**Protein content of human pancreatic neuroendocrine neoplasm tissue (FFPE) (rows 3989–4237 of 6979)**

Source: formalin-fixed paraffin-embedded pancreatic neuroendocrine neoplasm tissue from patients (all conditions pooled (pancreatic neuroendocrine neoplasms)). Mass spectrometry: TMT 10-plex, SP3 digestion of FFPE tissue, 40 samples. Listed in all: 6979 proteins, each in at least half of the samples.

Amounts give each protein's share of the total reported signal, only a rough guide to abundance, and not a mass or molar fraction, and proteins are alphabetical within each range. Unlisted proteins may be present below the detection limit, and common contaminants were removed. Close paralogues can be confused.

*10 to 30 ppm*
ABL1, Tyrosine-protein kinase ABL1
ACOT11, Acyl-coenzyme A thioesterase 11
ACOX3, Peroxisomal acyl-coenzyme A oxidase 3
ACTBL2, Beta-actin-like protein 2
ADA, Adenosine deaminase
AHDC1, Transcription factor Gibbin
AJM1, Apical junction component 1 homolog
AMDHD2, N-acetylglucosamine-6-phosphate deacetylase
AMPD3, AMP deaminase 3
APAF1, Apoptotic protease-activating factor 1
ARG2, Arginase-2, mitochondrial
ARHGEF40, Rho guanine nucleotide exchange factor 40
ARMH3, Armadillo-like helical domain-containing protein 3
ATP6AP2, Renin receptor
BACC1, BPTF-associated chromatin complex component 1
BCL2L1, Bcl-2-like protein 1
BLOC1S2, Biogenesis of lysosome-related organelles complex 1 subunit 2
BMS1, Ribosome biogenesis protein BMS1 homolog
BNIP1, Vesicle transport protein SEC20
BOLA3, BolA-like protein 3
BORCS8, BLOC-1-related complex subunit 8
BRD3, Bromodomain-containing protein 3
BST2, Bone marrow stromal antigen 2
C5orf24, UPF0461 protein C5orf24
C8B, Complement component C8 beta chain
C8orf33, UPF0488 protein C8orf33
CALCOCO2, Calcium-binding and coiled-coil domain-containing protein 2
CCDC88A, Girdin
CD9, CD9 antigen
CD99L2, CD99 antigen-like protein 2
CDC27, Cell division cycle protein 27 homolog
CDKN2C, Cyclin-dependent kinase 4 inhibitor C
CIAO1, Probable cytosolic iron-sulfur protein assembly protein CIAO1
CIAO3, Cytosolic iron-sulfur assembly component 3
CLEC11A, C-type lectin domain family 11 member A
CNPY4, Protein canopy homolog 4
COG7, Conserved oligomeric Golgi complex subunit 7
COL21A1, Collagen alpha-1(XXI) chain
COL8A1, Collagen alpha-1(VIII) chain
COMMD5, COMM domain-containing protein 5
COMMD6, COMM domain-containing protein 6
CRELD1, Protein disulfide isomerase CRELD1
CSNK2A2, Casein kinase II subunit alpha'
CYP11A1, Cholesterol side-chain cleavage enzyme, mitochondrial
DDX20, Probable ATP-dependent RNA helicase DDX20
DDX3Y, ATP-dependent RNA helicase DDX3Y
DHRS2, Dehydrogenase/reductase SDR family member 2, mitochondrial
DNAJC30, DnaJ homolog subfamily C member 30, mitochondrial
DUSP23, Dual specificity protein phosphatase 23
ECHDC2, Enoyl-CoA hydratase domain-containing protein 2, mitochondrial
EIF2B1, Translation initiation factor eIF2B subunit alpha
ELANE, Neutrophil elastase
EMC7, Endoplasmic reticulum membrane protein complex subunit 7
EMP2, Epithelial membrane protein 2
ENOPH1, Enolase-phosphatase E1
ENPP4, Bis(5'-adenosyl)-triphosphatase ENPP4
ENTPD5, Nucleoside diphosphate phosphatase ENTPD5
EP300, Histone acetyltransferase p300
EPDR1, Mammalian ependymin-related protein 1
EXOG, Nuclease EXOG, mitochondrial
EXOSC1, Exosome complex component CSL4
FAM8A1, Protein FAM8A1
FARP2, FERM, ARHGEF and pleckstrin domain-containing protein 2
FCF1, rRNA-processing protein FCF1 homolog
FCGBP, IgGFc-binding protein
FKRP, Ribitol 5-phosphate transferase FKRP
FLT1, Vascular endothelial growth factor receptor 1
FRYL, Protein furry homolog-like
FUNDC2, FUN14 domain-containing protein 2
GABPA, GA-binding protein alpha chain
GATB, Glutamyl-tRNA(Gln) amidotransferase subunit B, mitochondrial
GDF15, Growth/differentiation factor 15
GIMAP1, GTPase IMAP family member 1
GIT2, ARF GTPase-activating protein GIT2
GLRX5, Glutaredoxin-related protein 5, mitochondrial
GNL2, Nucleolar GTP-binding protein 2
GOPC, Golgi-associated PDZ and coiled-coil motif-containing protein
GPC3, Glypican-3
GSTT1, Glutathione S-transferase theta-1
GSTT2, Glutathione S-transferase theta-2
HABP4, Intracellular hyaluronan-binding protein 4
HERPUD1, Homocysteine-responsive endoplasmic reticulum-resident ubiquitin-like domain member 1 protein
HIRIP3, HIRA-interacting protein 3
HOMER3, Homer protein homolog 3
HPF1, Histone PARylation factor 1
HSPBP1, Hsp70-binding protein 1
IDS, Iduronate 2-sulfatase
IGHV3-13, Immunoglobulin heavy variable 3-13
IGHV3-23, Immunoglobulin heavy variable 3-23
IL16, Pro-interleukin-16
INSM1, Insulinoma-associated protein 1
IPO8, Importin-8
ITGB2, Integrin beta-2
ITPR2, Inositol 1,4,5-trisphosphate-gated calcium channel ITPR2
ITPRID2, Protein ITPRID2
JSRP1, Junctional sarcoplasmic reticulum protein 1
KIAA2013, Uncharacterized protein KIAA2013
KLHL41, Kelch-like protein 41
L1CAM, Neural cell adhesion molecule L1
LANCL2, LanC-like protein 2
LEG1, Protein LEG1 homolog
LIPE, Hormone-sensitive lipase
LLGL1, Lethal(2) giant larvae protein homolog 1
LYRM4, LYR motif-containing protein 4
MAN1B1, Endoplasmic reticulum mannosyl-oligosaccharide 1,2-alpha-mannosidase
MAX, Protein max
MBD2, Methyl-CpG-binding domain protein 2
MED13, Mediator of RNA polymerase II transcription subunit 13
METTL13, eEF1A lysine and N-terminal methyltransferase
METTL17, Ribosome assembly protein METTL17, mitochondrial
MIDEAS, Mitotic deacetylase-associated SANT domain protein
MISP, Mitotic interactor and substrate of PLK1
MMTAG2, Multiple myeloma tumor-associated protein 2
MORC2, ATPase MORC2
MPP1, 55 kDa erythrocyte membrane protein
MRM3, rRNA methyltransferase 3, mitochondrial
MRPL49, Large ribosomal subunit protein mL49
MRPS25, Small ribosomal subunit protein mS25
MTMR6, Phosphatidylinositol-3,5-bisphosphate 3-phosphatase MTMR6
MYCBP, c-Myc-binding protein
MYD88, Myeloid differentiation primary response protein MyD88
MYO5C, Unconventional myosin-Vc
NACC1, Nucleus accumbens-associated protein 1
NARS2, Asparaginyl-tRNA synthetase
NCEH1, Neutral cholesterol ester hydrolase 1
NDUFAF1, Complex I intermediate-associated protein 30, mitochondrial
NLRX1, NLR family member X1
NMD3, 60S ribosomal export protein NMD3
NOP53, Ribosome biogenesis protein NOP53
NOP9, Nucleolar protein 9
NRGN, Neurogranin
NSUN4, 5-cytosine rRNA methyltransferase NSUN4
NT5DC2, 5'-nucleotidase domain-containing protein 2
NT5E, 5'-nucleotidase
NUBP2, Cytosolic Fe-S cluster assembly factor NUBP2
OSBPL9, Oxysterol-binding protein-related protein 9
OTUD4, OTU domain-containing protein 4
PAAF1, Proteasomal ATPase-associated factor 1
PALS1, Protein PALS1
PAM16, Mitochondrial import inner membrane translocase subunit TIM16
PAPLN, Papilin
PCIF1, mRNA (2'-O-methyladenosine-N(6)-)-methyltransferase
PHF6, PHD finger protein 6
PHRF1, PHD and RING finger domain-containing protein 1
PLCB1, 1-phosphatidylinositol 4,5-bisphosphate phosphodiesterase beta-1
POLR3B, DNA-directed RNA polymerase III subunit RPC2
POLRMT, DNA-directed RNA polymerase, mitochondrial
PPM1L, Protein phosphatase 1L
PPP1CB, Serine/threonine-protein phosphatase PP1-beta catalytic subunit
PRSS2, Trypsin-2
PRXL2A, Peroxiredoxin-like 2A
PTGIS, Prostacyclin synthase
PTPN12, Tyrosine-protein phosphatase non-receptor type 12
PTPRJ, Receptor-type tyrosine-protein phosphatase eta
PTRH2, Peptidyl-tRNA hydrolase 2, mitochondrial
PUDP, Pseudouridine-5'-phosphatase
PUS1, Pseudouridylate synthase 1 homolog
PYCR1, Pyrroline-5-carboxylate reductase 1, mitochondrial
RAB23, Ras-related protein Rab-23
RAB33B, Ras-related protein Rab-33B
RAB4A, Ras-related protein Rab-4A
RALBP1, RalA-binding protein 1
RARRES2, Retinoic acid receptor responder protein 2
RASA1, Ras GTPase-activating protein 1
RASIP1, Ras-interacting protein 1
RBCK1, RanBP-type and C3HC4-type zinc finger-containing protein 1
RBM42, RNA-binding protein 42
RCOR3, REST corepressor 3
RETREG3, Reticulophagy regulator 3
RETSAT, All-trans-retinol 13,14-reductase
RHBDD2, Rhomboid domain-containing protein 2
RHOT2, Mitochondrial Rho GTPase 2
RNASE3, Eosinophil cationic protein
RNF114, E3 ubiquitin-protein ligase RNF114
RPF2, Ribosome production factor 2 homolog
RPH3AL, Rab effector Noc2
RPS6KA1, Ribosomal protein S6 kinase alpha-1
RRP1B, Ribosomal RNA processing protein 1 homolog B
RUNDC3A, RUN domain-containing protein 3A
S100A16, Protein S100-A16
SAP130, Histone deacetylase complex subunit SAP130
SAT2, Thialysine N-epsilon-acetyltransferase
SCO2, Protein SCO2 homolog, mitochondrial
SDCBP, Syntenin-1
SERPINA4, Kallistatin
SGSH, N-sulphoglucosamine sulphohydrolase
SGTB, Small glutamine-rich tetratricopeptide repeat-containing protein beta
SHARPIN, Sharpin
SHOC2, Leucine-rich repeat protein SHOC-2
SLC12A5, Solute carrier family 12 member 5
SLC27A2, Long-chain fatty acid transport protein 2
SLC35F6, Solute carrier family 35 member F6
SMNDC1, Survival of motor neuron-related-splicing factor 30
SNX30, Sorting nexin-30
SPATA31F1, Protein SPATA31F1
SPG7, Mitochondrial inner membrane m-AAA protease component paraplegin
SPIN1, Spindlin-1
ST6GAL1, Beta-galactoside alpha-2,6-sialyltransferase 1
STAMBP, STAM-binding protein
STAU2, Double-stranded RNA-binding protein Staufen homolog 2
STEEP1, STING ER exit protein
STK26, Serine/threonine-protein kinase 26
STX4, Syntaxin-4
SYT13, Synaptotagmin-13
TACC2, Transforming acidic coiled-coil-containing protein 2
TANGO2, Transport and Golgi organization protein 2 homolog
TBC1D24, TBC1 domain family member 24
TBCK, TBC domain-containing protein kinase-like protein
TCEAL2, Transcription elongation factor A protein-like 2
TCF20, Transcription factor 20
TEAD1, Transcriptional enhancer factor TEF-1
TEX10, Testis-expressed protein 10
TFE3, Transcription factor E3
TFF3, Trefoil factor 3
THOC6, THO complex subunit 6
TIGAR, Fructose-2,6-bisphosphatase TIGAR
TIMM29, Mitochondrial import inner membrane translocase subunit Tim29
TMED3, Transmembrane emp24 domain-containing protein 3
TMEM115, Transmembrane protein 115
TMEM245, Transmembrane protein 245
TNPO2, Transportin-2
TNRC6B, Trinucleotide repeat-containing gene 6B protein
TOE1, Target of EGR1 protein 1
TOX4, TOX high mobility group box family member 4
TPMT, Thiopurine S-methyltransferase
TRIM4, E3 ubiquitin-protein ligase TRIM4
TRRAP, Transformation/transcription domain-associated protein
TRUB1, Pseudouridylate synthase TRUB1
TSPO, Translocator protein
TSSC4, U5 small nuclear ribonucleoprotein TSSC4
TTC3, E3 ubiquitin-protein ligase TTC3
UBE2G1, Ubiquitin-conjugating enzyme E2 G1
UBE3C, Ubiquitin-protein ligase E3C
UBR7, Putative E3 ubiquitin-protein ligase UBR7
UCK1, Uridine-cytidine kinase 1
UNC119B, Protein unc-119 homolog B
UNK, RING finger protein unkempt homolog
UPF3B, Regulator of nonsense transcripts 3B
UQCRQ, Cytochrome b-c1 complex subunit 8
USP4, Ubiquitin carboxyl-terminal hydrolase 4
VPS39, Vam6/Vps39-like protein
VPS50, Syndetin
WDR12, Ribosome biogenesis protein WDR12
WDR77, Methylosome protein WDR77
WIPF1, WAS/WASL-interacting protein family member 1
YES1, Tyrosine-protein kinase Yes
YTHDF2, YTH domain-containing family protein 2
ZC3HC1, Zinc finger C3HC-type protein 1
ZNF330, Zinc finger protein 330